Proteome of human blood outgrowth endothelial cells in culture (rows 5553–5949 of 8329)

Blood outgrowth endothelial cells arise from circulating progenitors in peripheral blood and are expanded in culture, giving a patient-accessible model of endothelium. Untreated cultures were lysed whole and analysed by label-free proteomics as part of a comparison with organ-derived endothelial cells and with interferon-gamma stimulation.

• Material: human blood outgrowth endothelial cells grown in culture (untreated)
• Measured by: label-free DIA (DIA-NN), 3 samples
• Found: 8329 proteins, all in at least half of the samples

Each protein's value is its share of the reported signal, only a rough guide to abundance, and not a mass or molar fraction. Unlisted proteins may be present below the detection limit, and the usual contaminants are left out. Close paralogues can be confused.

5553. CLP1 Polyribonucleotide 5'-hydroxyl-kinase Clp1 | 7.7 ppm
5554. MZT1 Mitotic-spindle organizing protein 1 | 7.7 ppm
5555. CCDC71L Coiled-coil domain-containing protein 71L | 7.7 ppm
5556. COPRS Coordinator of PRMT5 and differentiation stimulator | 7.7 ppm
5557. TNS2 Tensin-2 | 7.7 ppm
5558. ZCCHC3 Zinc finger CCHC domain-containing protein 3 | 7.7 ppm
5559. CCDC181 Coiled-coil domain-containing protein 181 | 7.7 ppm
5560. NDEL1 Nuclear distribution protein nudE-like 1 | 7.7 ppm
5561. THNSL1 Threonine synthase-like 1 | 7.7 ppm
5562. PCDHGB7 Protocadherin gamma-B7 | 7.7 ppm
5563. FAM32A Protein FAM32A | 7.7 ppm
5564. FURIN Furin | 7.7 ppm
5565. STK11 Serine/threonine-protein kinase STK11 | 7.7 ppm
5566. POLR1E DNA-directed RNA polymerase I subunit RPA49 | 7.6 ppm
5567. ARL10 ADP-ribosylation factor-like protein 10 | 7.6 ppm
5568. POLR3C DNA-directed RNA polymerase III subunit RPC3 | 7.6 ppm
5569. CLDND1 Claudin domain-containing protein 1 | 7.6 ppm
5570. BNIP3L BCL2/adenovirus E1B 19 kDa protein-interacting protein 3-like | 7.6 ppm
5571. RWDD1 RWD domain-containing protein 1 | 7.6 ppm
5572. NME6 Nucleoside diphosphate kinase 6 | 7.6 ppm
5573. SVBP Small vasohibin-binding protein | 7.6 ppm
5574. UXT Protein UXT | 7.6 ppm
5575. HAUS4 HAUS augmin-like complex subunit 4 | 7.6 ppm
5576. INPP4A Inositol polyphosphate-4-phosphatase type I A | 7.6 ppm
5577. GAN Gigaxonin | 7.6 ppm
5578. CCDC137 Coiled-coil domain-containing protein 137 | 7.6 ppm
5579. RSF1 Remodeling and spacing factor 1 | 7.6 ppm
5580. ERCC5 DNA excision repair protein ERCC-5 | 7.6 ppm
5581. DAPK1 Death-associated protein kinase 1 | 7.6 ppm
5582. PIP5K1A Phosphatidylinositol 4-phosphate 5-kinase type-1 alpha | 7.6 ppm
5583. ABCA6 ATP-binding cassette sub-family A member 6 | 7.6 ppm
5584. C5orf22 UPF0489 protein C5orf22 | 7.6 ppm
5585. DPF3 Zinc finger protein DPF3 | 7.6 ppm
5586. TBL1X/TBL1Y/TBL1XR1 F-box-like/WD repeat-containing protein TBL1X | 7.6 ppm
5587. ROR1 Inactive tyrosine-protein kinase transmembrane receptor ROR1 | 7.6 ppm, seen in 2 of 3
5588. EHMT1 Histone-lysine N-methyltransferase EHMT1 | 7.6 ppm
5589. RNF170 E3 ubiquitin-protein ligase RNF170 | 7.5 ppm
5590. SNX24 Sorting nexin-24 | 7.5 ppm
5591. PNPLA8 Calcium-independent phospholipase A2-gamma | 7.5 ppm
5592. FADS2 Acyl-CoA 6-desaturase | 7.5 ppm
5593. WDR55 WD repeat-containing protein 55 | 7.5 ppm
5594. PHACTR2 Phosphatase and actin regulator 2 | 7.5 ppm
5595. TACC2 Transforming acidic coiled-coil-containing protein 2 | 7.5 ppm
5596. NDE1 Nuclear distribution protein nudE homolog 1 | 7.5 ppm
5597. MED31 Mediator of RNA polymerase II transcription subunit 31 | 7.5 ppm
5598. MERTK Tyrosine-protein kinase Mer | 7.5 ppm
5599. BCL9L B-cell CLL/lymphoma 9-like protein | 7.5 ppm
5600. CDK16 Cyclin-dependent kinase 16 | 7.5 ppm
5601. IFITM3 Interferon-induced transmembrane protein 3 | 7.5 ppm
5602. HABP2 Factor VII-activating protease | 7.5 ppm
5603. CNNM3 Metal transporter CNNM3 | 7.5 ppm
5604. SAMD1 Sterile alpha motif domain-containing protein 1 | 7.5 ppm
5605. RALBP1 RalA-binding protein 1 | 7.5 ppm
5606. GTF2H1 General transcription factor IIH subunit 1 | 7.5 ppm
5607. GTF2H2/GTF2H2C General transcription factor IIH subunit 2 | 7.5 ppm
5608. ARFRP1 ADP-ribosylation factor-related protein 1 | 7.5 ppm
5609. AGPAT4 1-acyl-sn-glycerol-3-phosphate acyltransferase delta | 7.5 ppm
5610. XYLB Xylulose kinase | 7.5 ppm
5611. DMAC2L ATP synthase subunit s, mitochondrial | 7.5 ppm
5612. SAMD4B Protein Smaug homolog 2 | 7.5 ppm
5613. MLF2 Myeloid leukemia factor 2 | 7.5 ppm
5614. ABHD6 Monoacylglycerol lipase ABHD6 | 7.5 ppm
5615. ZNF22 Zinc finger protein 22 | 7.4 ppm
5616. TTL Tubulin--tyrosine ligase | 7.4 ppm
5617. BLTP2 Bridge-like lipid transfer protein family member 2 | 7.4 ppm
5618. PTGIS Prostacyclin synthase | 7.4 ppm
5619. ZSWIM8 Zinc finger SWIM domain-containing protein 8 | 7.4 ppm
5620. GTPBP6 Putative GTP-binding protein 6 | 7.4 ppm
5621. NLRP1 NACHT, LRR and PYD domains-containing protein 1 | 7.4 ppm
5622. TMA16 Translation machinery-associated protein 16 | 7.4 ppm
5623. RPP21 Ribonuclease P protein subunit p21 | 7.4 ppm
5624. HEATR5B HEAT repeat-containing protein 5B | 7.4 ppm
5625. ARFIP2 Arfaptin-2 | 7.4 ppm
5626. SPPL2B Signal peptide peptidase-like 2B | 7.4 ppm
5627. GALNT6 Polypeptide N-acetylgalactosaminyltransferase 6 | 7.4 ppm
5628. CDC42EP3 Cdc42 effector protein 3 | 7.4 ppm
5629. MORF4L2 Mortality factor 4-like protein 2 | 7.4 ppm
5630. TAMALIN Protein TAMALIN | 7.4 ppm
5631. PDZD11 PDZ domain-containing protein 11 | 7.4 ppm
5632. WWC3 Protein WWC3 | 7.4 ppm
5633. FBXO3 F-box only protein 3 | 7.4 ppm
5634. DDX10 Probable ATP-dependent RNA helicase DDX10 | 7.4 ppm
5635. C6orf89 Bombesin receptor-activated protein C6orf89 | 7.4 ppm
5636. KDM5B Lysine-specific demethylase 5B | 7.4 ppm
5637. CERK Ceramide kinase | 7.4 ppm
5638. ABHD17B Alpha/beta hydrolase domain-containing protein 17B | 7.4 ppm
5639. ANKRD1 Ankyrin repeat domain-containing protein 1 | 7.4 ppm
5640. MLH1 DNA mismatch repair protein Mlh1 | 7.4 ppm
5641. METTL14 N(6)-adenosine-methyltransferase non-catalytic subunit METTL14 | 7.4 ppm
5642. FCHSD2 F-BAR and double SH3 domains protein 2 | 7.4 ppm
5643. ZMIZ1 Zinc finger MIZ domain-containing protein 1 | 7.4 ppm
5644. SMARCAL1 SWI/SNF-related matrix-associated actin-dependent regulator of chromatin subfamily A-like protein 1 | 7.4 ppm
5645. ATN1 Atrophin-1 | 7.3 ppm
5646. SLC30A6 Zinc transporter 6 | 7.3 ppm
5647. LMF1 Lipase maturation factor 1 | 7.3 ppm
5648. GBP4 Guanylate-binding protein 4 | 7.3 ppm
5649. RHBDF2 Inactive rhomboid protein 2 | 7.3 ppm
5650. POLR2K DNA-directed RNA polymerases I, II, and III subunit RPABC4 | 7.3 ppm
5651. CXCL11 C-X-C motif chemokine 11 | 7.3 ppm, seen in 2 of 3
5652. PUS10 tRNA pseudouridine synthase Pus10 | 7.3 ppm
5653. SLC39A11 Zinc transporter ZIP11 | 7.3 ppm
5654. BUD13 BUD13 homolog | 7.3 ppm
5655. CLN3 Battenin | 7.3 ppm
5656. TACSTD2 Tumor-associated calcium signal transducer 2 | 7.3 ppm
5657. CBX2 Chromobox protein homolog 2 | 7.3 ppm
5658. TEX30 Testis-expressed protein 30 | 7.3 ppm
5659. APBA3 Amyloid-beta A4 precursor protein-binding family A member 3 | 7.3 ppm
5660. CYP27A1 Sterol 26-hydroxylase, mitochondrial | 7.3 ppm
5661. KIAA1217 Sickle tail protein homolog | 7.3 ppm
5662. INIP SOSS complex subunit C | 7.3 ppm
5663. RAB30 Ras-related protein Rab-30 | 7.3 ppm
5664. TMEM131 Transmembrane protein 131 | 7.3 ppm
5665. FES Tyrosine-protein kinase Fes/Fps | 7.3 ppm
5666. CNTNAP3 Contactin-associated protein-like 3 | 7.3 ppm
5667. TAPBPL Tapasin-related protein | 7.3 ppm
5668. VPS50 Syndetin | 7.3 ppm
5669. PPP3CB Serine/threonine-protein phosphatase 2B catalytic subunit beta isoform | 7.3 ppm
5670. WDR7 WD repeat-containing protein 7 | 7.2 ppm
5671. CYTH2 Cytohesin-2 | 7.2 ppm
5672. CWC22 Pre-mRNA-splicing factor CWC22 homolog | 7.2 ppm
5673. DICER1 Endoribonuclease Dicer | 7.2 ppm
5674. NUS1 Dehydrodolichyl diphosphate synthase complex subunit NUS1 | 7.2 ppm
5675. WDTC1 WD and tetratricopeptide repeats protein 1 | 7.2 ppm
5676. ULBP2 UL16-binding protein 2 | 7.2 ppm
5677. INTS12 Integrator complex subunit 12 | 7.2 ppm
5678. PISD Phosphatidylserine decarboxylase proenzyme, mitochondrial | 7.2 ppm
5679. THADA tRNA (32-2'-O)-methyltransferase regulator THADA | 7.2 ppm
5680. BSDC1 BSD domain-containing protein 1 | 7.2 ppm
5681. SLC9A6 Sodium/hydrogen exchanger 6 | 7.2 ppm
5682. KCTD21 BTB/POZ domain-containing protein KCTD21 | 7.2 ppm
5683. TMEM14C Transmembrane protein 14C | 7.2 ppm
5684. TSEN34 tRNA-splicing endonuclease subunit Sen34 | 7.2 ppm
5685. FAM168A Protein FAM168A | 7.2 ppm
5686. PAAT ATPase PAAT | 7.2 ppm
5687. FKRP Ribitol 5-phosphate transferase FKRP | 7.2 ppm
5688. TNRC6B Trinucleotide repeat-containing gene 6B protein | 7.2 ppm
5689. EFEMP2 EGF-containing fibulin-like extracellular matrix protein 2 | 7.2 ppm
5690. LTV1 Protein LTV1 homolog | 7.2 ppm
5691. TERF2 Telomeric repeat-binding factor 2 | 7.2 ppm
5692. GEMIN7 Gem-associated protein 7 | 7.2 ppm
5693. POLG2 DNA polymerase subunit gamma-2 | 7.2 ppm
5694. MICU2 Calcium uptake protein 2, mitochondrial | 7.2 ppm
5695. ZDHHC21 Palmitoyltransferase ZDHHC21 | 7.1 ppm
5696. OXR1 Oxidation resistance protein 1 | 7.1 ppm
5697. RIOK2 Serine/threonine-protein kinase RIO2 | 7.1 ppm
5698. CCDC9B Coiled-coil domain-containing protein 9B | 7.1 ppm
5699. EDEM2 ER degradation-enhancing alpha-mannosidase-like protein 2 | 7.1 ppm
5700. PHLDA1 Pleckstrin homology-like domain family A member 1 | 7.1 ppm
5701. PDCD2L Programmed cell death protein 2-like | 7.1 ppm
5702. MAP3K7 Mitogen-activated protein kinase kinase kinase 7 | 7.1 ppm
5703. DNAJB2 DnaJ homolog subfamily B member 2 | 7.1 ppm
5704. COX16 Cytochrome c oxidase assembly protein COX16 homolog, mitochondrial | 7.1 ppm
5705. DNTTIP1 Deoxynucleotidyltransferase terminal-interacting protein 1 | 7.1 ppm
5706. CYB561 Transmembrane ascorbate-dependent reductase CYB561 | 7.1 ppm
5707. ACVR1 Activin receptor type-1 | 7.1 ppm
5708. RAB24 Ras-related protein Rab-24 | 7.1 ppm
5709. CMSS1 Protein CMSS1 | 7.1 ppm
5710. TTC13 Tetratricopeptide repeat protein 13 | 7.1 ppm
5711. VCAM1 Vascular cell adhesion protein 1 | 7.1 ppm
5712. CYP2S1 Cytochrome P450 2S1 | 7.1 ppm
5713. NBN Nibrin | 7.1 ppm
5714. CEP55 Centrosomal protein of 55 kDa | 7.1 ppm
5715. RGS12 Regulator of G-protein signaling 12 | 7.1 ppm
5716. RFC3 Replication factor C subunit 3 | 7.1 ppm
5717. MTHFS 5-formyltetrahydrofolate cyclo-ligase | 7.1 ppm
5718. SERPINF1 Pigment epithelium-derived factor | 7.1 ppm
5719. NT5C 5'(3')-deoxyribonucleotidase, cytosolic type | 7.1 ppm
5720. PFKFB3 6-phosphofructo-2-kinase/fructose-2,6-bisphosphatase 3 | 7.1 ppm
5721. SNX15 Sorting nexin-15 | 7.1 ppm
5722. TENM2 Teneurin-2 | 7.1 ppm
5723. CNST Consortin | 7.1 ppm
5724. OSBPL11 Oxysterol-binding protein-related protein 11 | 7 ppm
5725. PRKD1 Serine/threonine-protein kinase D1 | 7 ppm
5726. RNF149 E3 ubiquitin-protein ligase RNF149 | 7 ppm
5727. TTC3 E3 ubiquitin-protein ligase TTC3 | 7 ppm
5728. HIRA Protein HIRA | 7 ppm
5729. POLD1 DNA polymerase delta catalytic subunit | 7 ppm
5730. PHKA2 Phosphorylase b kinase regulatory subunit alpha, liver isoform | 7 ppm
5731. UBE3B Ubiquitin-protein ligase E3B | 7 ppm
5732. SMG7 Nonsense-mediated mRNA decay factor SMG7 | 7 ppm
5733. TASOR Protein TASOR | 7 ppm
5734. GIPC2 PDZ domain-containing protein GIPC2 | 7 ppm
5735. NFXL1 NF-X1-type zinc finger protein NFXL1 | 7 ppm
5736. LRIG1 Leucine-rich repeats and immunoglobulin-like domains protein 1 | 7 ppm
5737. GRAMD4 GRAM domain-containing protein 4 | 7 ppm
5738. TSPYL1 Testis-specific Y-encoded-like protein 1 | 7 ppm
5739. TTI2 TELO2-interacting protein 2 | 7 ppm
5740. CDKN2AIPNL CDKN2AIP N-terminal-like protein | 7 ppm
5741. DAGLB Diacylglycerol lipase-beta | 7 ppm
5742. CD82 CD82 antigen | 7 ppm
5743. CCDC51 Mitochondrial potassium channel | 7 ppm
5744. POLR3F DNA-directed RNA polymerase III subunit RPC6 | 7 ppm
5745. SLC2A10 Solute carrier family 2, facilitated glucose transporter member 10 | 7 ppm
5746. TRAPPC10 Trafficking protein particle complex subunit 10 | 7 ppm
5747. TMEM126B Complex I assembly factor TMEM126B, mitochondrial | 7 ppm
5748. USP13 Ubiquitin carboxyl-terminal hydrolase 13 | 7 ppm
5749. PEX3 Peroxisomal biogenesis factor 3 | 7 ppm
5750. SFXN2 Sideroflexin-2 | 6.9 ppm
5751. VEZT Vezatin | 6.9 ppm
5752. ZFP91 E3 ubiquitin-protein ligase ZFP91 | 6.9 ppm
5753. IRAK1 Interleukin-1 receptor-associated kinase 1 | 6.9 ppm
5754. SGSM3 Small G protein signaling modulator 3 | 6.9 ppm
5755. CCM2L Cerebral cavernous malformations 2 protein-like | 6.9 ppm
5756. PPDPF Pancreatic progenitor cell differentiation and proliferation factor | 6.9 ppm
5757. DENND11 DENN domain-containing protein 11 | 6.9 ppm
5758. CASP9 Caspase-9 | 6.9 ppm
5759. OARD1 ADP-ribose glycohydrolase OARD1 | 6.9 ppm
5760. GPCPD1 Glycerophosphocholine phosphodiesterase GPCPD1 | 6.9 ppm
5761. TMEM51 Transmembrane protein 51 | 6.9 ppm
5762. BORCS7 BLOC-1-related complex subunit 7 | 6.9 ppm
5763. PRUNE2 Protein prune homolog 2 | 6.9 ppm
5764. ITPK1 Inositol-tetrakisphosphate 1-kinase | 6.9 ppm
5765. CXCL12 Stromal cell-derived factor 1 | 6.9 ppm, seen in 2 of 3
5766. ACP6 Lysophosphatidic acid phosphatase type 6 | 6.9 ppm
5767. ARMCX6 Protein ARMCX6 | 6.9 ppm
5768. DAB2IP Disabled homolog 2-interacting protein | 6.9 ppm
5769. PRND Prion-like protein doppel | 6.9 ppm, seen in 2 of 3
5770. THUMPD3 tRNA (guanine(6)-N(2))-methyltransferase THUMP3 | 6.9 ppm
5771. RBM6 RNA-binding protein 6 | 6.9 ppm
5772. GATC Glutamyl-tRNA(Gln) amidotransferase subunit C, mitochondrial | 6.9 ppm
5773. CA5B Carbonic anhydrase 5B, mitochondrial | 6.9 ppm
5774. AKAP1 A-kinase anchor protein 1, mitochondrial | 6.9 ppm
5775. HSCB Iron-sulfur cluster co-chaperone protein HscB | 6.9 ppm
5776. GDAP2 Ganglioside-induced differentiation-associated protein 2 | 6.9 ppm
5777. CBARP Voltage-dependent calcium channel beta subunit-associated regulatory protein | 6.9 ppm
5778. ANKRD13D Ankyrin repeat domain-containing protein 13D | 6.9 ppm
5779. MYZAP Myocardial zonula adherens protein | 6.9 ppm, seen in 2 of 3
5780. NUDT18 8-oxo-dGDP phosphatase NUDT18 | 6.9 ppm
5781. C8orf33 UPF0488 protein C8orf33 | 6.9 ppm
5782. CRYBG3 Very large A-kinase anchor protein | 6.8 ppm
5783. SRGAP1 SLIT-ROBO Rho GTPase-activating protein 1 | 6.8 ppm
5784. APPL2 DCC-interacting protein 13-beta | 6.8 ppm
5785. SRD5A3 Polyprenal reductase | 6.8 ppm
5786. GNA12 Guanine nucleotide-binding protein subunit alpha-12 | 6.8 ppm
5787. THEM4 Acyl-coenzyme A thioesterase THEM4 | 6.8 ppm
5788. PDK2 [Pyruvate dehydrogenase (acetyl-transferring)] kinase isozyme 2, mitochondrial | 6.8 ppm
5789. MAD2L1BP MAD2L1-binding protein | 6.8 ppm
5790. LIG1 DNA ligase 1 | 6.8 ppm
5791. C2CD2 C2 domain-containing protein 2 | 6.8 ppm
5792. WBP4 WW domain-binding protein 4 | 6.8 ppm
5793. MTIF3 Translation initiation factor IF-3, mitochondrial | 6.8 ppm
5794. TRAF7 E3 ubiquitin-protein ligase TRAF7 | 6.8 ppm
5795. FAM133B Protein FAM133B | 6.8 ppm
5796. SAMD9 Sterile alpha motif domain-containing protein 9 | 6.8 ppm
5797. SLC29A3 Equilibrative nucleoside transporter 3 | 6.8 ppm
5798. INTS6L/INTS6 Integrator complex subunit 6-like | 6.8 ppm
5799. DMXL1 DmX-like protein 1 | 6.8 ppm
5800. PTPN2 Tyrosine-protein phosphatase non-receptor type 2 | 6.8 ppm
5801. OSBPL1A Oxysterol-binding protein-related protein 1 | 6.8 ppm
5802. ATPAF1 ATP synthase mitochondrial F1 complex assembly factor 1 | 6.8 ppm
5803. EHMT2 Histone-lysine N-methyltransferase EHMT2 | 6.7 ppm
5804. CROCC Rootletin | 6.7 ppm
5805. RHBDD1 Rhomboid-related protein 4 | 6.7 ppm
5806. MTCL1 Microtubule cross-linking factor 1 | 6.7 ppm
5807. ARHGAP26 Rho GTPase-activating protein 26 | 6.7 ppm
5808. CDK12 Cyclin-dependent kinase 12 | 6.7 ppm
5809. ZNF687 Zinc finger protein 687 | 6.7 ppm
5810. IL1RL1 Interleukin-1 receptor-like 1 | 6.7 ppm
5811. RGP1 RAB6A-GEF complex partner protein 2 | 6.7 ppm
5812. TDRD7 Tudor domain-containing protein 7 | 6.7 ppm
5813. SLC38A9 Neutral amino acid transporter 9 | 6.7 ppm
5814. BPTF Nucleosome-remodeling factor subunit BPTF | 6.7 ppm
5815. GTF2H4 General transcription factor IIH subunit 4 | 6.7 ppm
5816. C1orf122 Uncharacterized protein C1orf122 | 6.7 ppm
5817. SPIRE1 Protein spire homolog 1 | 6.7 ppm
5818. CSNK1G3 Casein kinase I isoform gamma-3 | 6.7 ppm
5819. MSANTD2 Myb/SANT-like DNA-binding domain-containing protein 2 | 6.7 ppm
5820. SLC25A46 Mitochondrial outer membrane protein SLC25A46 | 6.7 ppm
5821. USP28 Ubiquitin carboxyl-terminal hydrolase 28 | 6.7 ppm
5822. ZDHHC20 Palmitoyltransferase ZDHHC20 | 6.7 ppm
5823. SECISBP2L Selenocysteine insertion sequence-binding protein 2-like | 6.7 ppm
5824. SIRT3 NAD-dependent protein deacetylase sirtuin-3, mitochondrial | 6.7 ppm
5825. SOS1 Son of sevenless homolog 1 | 6.7 ppm
5826. COMTD1 Catechol O-methyltransferase domain-containing protein 1 | 6.7 ppm
5827. ARHGAP12 Rho GTPase-activating protein 12 | 6.7 ppm
5828. ID1 DNA-binding protein inhibitor ID-1 | 6.7 ppm
5829. PHACTR4 Phosphatase and actin regulator 4 | 6.7 ppm
5830. ZFAND6 AN1-type zinc finger protein 6 | 6.7 ppm
5831. AGO3 Protein argonaute-3 | 6.7 ppm
5832. TTC5 Tetratricopeptide repeat protein 5 | 6.6 ppm
5833. ABCG2 Broad substrate specificity ATP-binding cassette transporter ABCG2 | 6.6 ppm
5834. BCL2L12 Bcl-2-like protein 12 | 6.6 ppm
5835. HMGN2 Non-histone chromosomal protein HMG-17 | 6.6 ppm
5836. CTCF Transcriptional repressor CTCF | 6.6 ppm
5837. UBR7 Putative E3 ubiquitin-protein ligase UBR7 | 6.6 ppm
5838. GEMIN6 Gem-associated protein 6 | 6.6 ppm
5839. ANTXR2 Anthrax toxin receptor 2 | 6.6 ppm
5840. CMC4 Cx9C motif-containing protein 4 | 6.6 ppm
5841. ST6GAL1 Beta-galactoside alpha-2,6-sialyltransferase 1 | 6.6 ppm
5842. CUX1 Homeobox protein cut-like 1 | 6.6 ppm
5843. URGCP Up-regulator of cell proliferation | 6.6 ppm
5844. CNOT4 CCR4-NOT transcription complex subunit 4 | 6.6 ppm
5845. SLC18B1 MFS-type transporter SLC18B1 | 6.6 ppm
5846. ASAP3 Arf-GAP with SH3 domain, ANK repeat and PH domain-containing protein 3 | 6.6 ppm
5847. TYW5 tRNA wybutosine-synthesizing protein 5 | 6.6 ppm
5848. GABARAPL1 Gamma-aminobutyric acid receptor-associated protein-like 1 | 6.6 ppm
5849. RPS6KA4 Ribosomal protein S6 kinase alpha-4 | 6.6 ppm
5850. SMARCA2 SWI/SNF-related matrix-associated actin-dependent regulator of chromatin subfamily A member 2 | 6.6 ppm
5851. TATDN3 Deoxyribonuclease TATDN3 | 6.6 ppm
5852. SH3RF3 E3 ubiquitin-protein ligase SH3RF3 | 6.6 ppm
5853. MED16 Mediator of RNA polymerase II transcription subunit 16 | 6.6 ppm
5854. PLEKHF1 Pleckstrin homology domain-containing family F member 1 | 6.6 ppm
5855. CHN1 N-chimaerin | 6.6 ppm
5856. CIC Protein capicua homolog | 6.6 ppm
5857. CYB561A3 Lysosomal membrane ascorbate-dependent ferrireductase CYB561A3 | 6.6 ppm
5858. THTPA Thiamine-triphosphatase | 6.6 ppm
5859. NBEAL2 Neurobeachin-like protein 2 | 6.6 ppm
5860. RFX1 MHC class II regulatory factor RFX1 | 6.6 ppm
5861. C1R Complement C1r subcomponent | 6.6 ppm
5862. COL13A1 Collagen alpha-1(XIII) chain | 6.6 ppm
5863. KLHL42 Kelch-like protein 42 | 6.6 ppm
5864. LRCH4 Leucine-rich repeat and calponin homology domain-containing protein 4 | 6.6 ppm
5865. ECM1 Extracellular matrix protein 1 | 6.5 ppm
5866. NT5DC3 5'-nucleotidase domain-containing protein 3 | 6.5 ppm
5867. MVB12B Multivesicular body subunit 12B | 6.5 ppm
5868. WSCD1 Sialate:O-sulfotransferase 1 | 6.5 ppm
5869. ANAPC4 Anaphase-promoting complex subunit 4 | 6.5 ppm
5870. TOX2 TOX high mobility group box family member 2 | 6.5 ppm
5871. C19orf12 Protein C19orf12 | 6.5 ppm
5872. ERI1 3'-5' exoribonuclease 1 | 6.5 ppm
5873. ZC3H13 Zinc finger CCCH domain-containing protein 13 | 6.5 ppm
5874. MTRES1 Mitochondrial transcription rescue factor 1 | 6.5 ppm
5875. RBSN Rabenosyn-5 | 6.5 ppm
5876. GPRIN1 G protein-regulated inducer of neurite outgrowth 1 | 6.5 ppm
5877. LRRC41 Leucine-rich repeat-containing protein 41 | 6.5 ppm
5878. CAND2 Cullin-associated NEDD8-dissociated protein 2 | 6.5 ppm
5879. MUL1 Mitochondrial ubiquitin ligase activator of NFKB 1 | 6.5 ppm
5880. L2HGDH L-2-hydroxyglutarate dehydrogenase, mitochondrial | 6.5 ppm
5881. HDHD3 Haloacid dehalogenase-like hydrolase domain-containing protein 3 | 6.5 ppm
5882. ACBD5 Acyl-CoA-binding domain-containing protein 5 | 6.5 ppm
5883. EHBP1 EH domain-binding protein 1 | 6.5 ppm
5884. ANAPC2 Anaphase-promoting complex subunit 2 | 6.5 ppm
5885. PARS2 Probable proline--tRNA ligase, mitochondrial | 6.5 ppm
5886. RIPK3 Receptor-interacting serine/threonine-protein kinase 3 | 6.5 ppm
5887. ELOA Elongin-A | 6.5 ppm
5888. ELAVL2 ELAV-like protein 2 | 6.5 ppm
5889. BORCS8 BLOC-1-related complex subunit 8 | 6.5 ppm
5890. BIRC2 Baculoviral IAP repeat-containing protein 2 | 6.5 ppm
5891. GIGYF1 GRB10-interacting GYF protein 1 | 6.5 ppm
5892. TRIM46 Tripartite motif-containing protein 46 | 6.4 ppm
5893. CDYL2 Chromodomain Y-like protein 2 | 6.4 ppm
5894. RNF25 E3 ubiquitin-protein ligase RNF25 | 6.4 ppm
5895. CASKIN2 Caskin-2 | 6.4 ppm
5896. LENG8 Leukocyte receptor cluster member 8 | 6.4 ppm
5897. CNEP1R1 Nuclear envelope phosphatase-regulatory subunit 1 | 6.4 ppm
5898. STX17 Syntaxin-17 | 6.4 ppm
5899. ZMYM3 Zinc finger MYM-type protein 3 | 6.4 ppm
5900. SMARCD1 SWI/SNF-related matrix-associated actin-dependent regulator of chromatin subfamily D member 1 | 6.4 ppm
5901. SOX18 Transcription factor SOX-18 | 6.4 ppm
5902. MMAA Methylmalonic aciduria type A protein, mitochondrial | 6.4 ppm
5903. CSRP2 Cysteine and glycine-rich protein 2 | 6.4 ppm
5904. ZNF830 Zinc finger protein 830 | 6.4 ppm
5905. KIAA1671 Uncharacterized protein KIAA1671 | 6.4 ppm
5906. EMC9 ER membrane protein complex subunit 9 | 6.4 ppm
5907. DCAF6 DDB1- and CUL4-associated factor 6 | 6.4 ppm
5908. CBR4 3-oxoacyl-[acyl-carrier-protein] reductase | 6.4 ppm
5909. KDELR2 ER lumen protein-retaining receptor 2 | 6.4 ppm
5910. PRMT3 Protein arginine N-methyltransferase 3 | 6.4 ppm
5911. ZDHHC8 Palmitoyltransferase ZDHHC8 | 6.4 ppm
5912. SLC25A17 Peroxisomal membrane protein PMP34 | 6.4 ppm
5913. ENGASE Cytosolic endo-beta-N-acetylglucosaminidase | 6.4 ppm
5914. BCKDHB 2-oxoisovalerate dehydrogenase subunit beta, mitochondrial | 6.4 ppm
5915. FIG4 Polyphosphoinositide phosphatase | 6.4 ppm
5916. SULT1C4 Sulfotransferase 1C4 | 6.4 ppm
5917. TSR3 18S rRNA aminocarboxypropyltransferase | 6.3 ppm
5918. ABL1 Tyrosine-protein kinase ABL1 | 6.3 ppm
5919. GABPB1 GA-binding protein subunit beta-1 | 6.3 ppm
5920. ABCD4 Lysosomal cobalamin transporter ABCD4 | 6.3 ppm
5921. DUS2 tRNA-dihydrouridine(20) synthase [NAD(P)+]-like | 6.3 ppm
5922. RPS6KA1 Ribosomal protein S6 kinase alpha-1 | 6.3 ppm
5923. CEP85 Centrosomal protein of 85 kDa | 6.3 ppm
5924. MEN1 Menin | 6.3 ppm
5925. UGCG Ceramide glucosyltransferase | 6.3 ppm
5926. ATG2A Autophagy-related protein 2 homolog A | 6.3 ppm
5927. MED20 Mediator of RNA polymerase II transcription subunit 20 | 6.3 ppm
5928. PTPMT1 Phosphatidylglycerophosphatase and protein-tyrosine phosphatase 1 | 6.3 ppm
5929. TSEN15 tRNA-splicing endonuclease subunit Sen15 | 6.3 ppm
5930. EPG5 Ectopic P granules protein 5 homolog | 6.3 ppm
5931. N4BP1 NEDD4-binding protein 1 | 6.3 ppm
5932. SZRD1 SUZ RNA-binding domain-containing | 6.3 ppm
5933. RREB1 Ras-responsive element-binding protein 1 | 6.3 ppm
5934. SULT1E1 Sulfotransferase 1E1 | 6.3 ppm
5935. BCAR3 Breast cancer anti-estrogen resistance protein 3 | 6.3 ppm
5936. AFF4 AF4/FMR2 family member 4 | 6.3 ppm
5937. DPH1 2-(3-amino-3-carboxypropyl)histidine synthase subunit 1 | 6.3 ppm
5938. ZNF330 Zinc finger protein 330 | 6.3 ppm
5939. SUFU Suppressor of fused homolog | 6.3 ppm
5940. REEP4 Receptor expression-enhancing protein 4 | 6.2 ppm
5941. PDF Peptide deformylase, mitochondrial | 6.2 ppm
5942. WAPL Wings apart-like protein homolog | 6.2 ppm
5943. RIC1 Guanine nucleotide exchange factor subunit RIC1 | 6.2 ppm
5944. XYLT2 Xylosyltransferase 2 | 6.2 ppm
5945. ETNK1 Ethanolamine kinase 1 | 6.2 ppm
5946. SDR39U1 Epimerase family protein SDR39U1 | 6.2 ppm
5947. CHST15 Carbohydrate sulfotransferase 15 | 6.2 ppm
5948. TRIM38 E3 ubiquitin-protein ligase TRIM38 | 6.2 ppm
5949. STARD10 START domain-containing protein 10 | 6.2 ppm